Title: Schizosaccharomyces pombe Valine--tRNA ligase (vas2)

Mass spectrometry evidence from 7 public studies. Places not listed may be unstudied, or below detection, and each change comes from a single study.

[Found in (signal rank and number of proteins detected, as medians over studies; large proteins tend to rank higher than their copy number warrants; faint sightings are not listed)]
- cultured cells; rank 130 of 1800 (4 studies, 48 to 160)

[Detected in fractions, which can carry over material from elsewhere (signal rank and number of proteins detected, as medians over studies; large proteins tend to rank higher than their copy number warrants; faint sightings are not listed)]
- cultured cells, culture medium; rank 340 of 2800 (1 study)

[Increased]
- phosphate starvation for 12 h vs phosphate-replete medium [culture medium of Schizosaccharomyces pombe cells grown in defined synthetic medium for 12 h]: 1.6× (n=3)

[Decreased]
- phosphate-free medium for 8 h vs before starvation [Schizosaccharomyces pombe whole-cell lysates]: 1.6×
- phosphate-free medium for 12 h vs before starvation [Schizosaccharomyces pombe whole-cell lysates]: 1.8×
- phosphate-free medium for 24 h vs before starvation [Schizosaccharomyces pombe whole-cell lysates]: 2.3×

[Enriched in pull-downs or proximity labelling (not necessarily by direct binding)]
- Epe1-GFP pull-down vs untagged control [anti-GFP pull-downs from Schizosaccharomyces pombe cells]: 2.5× (n=3)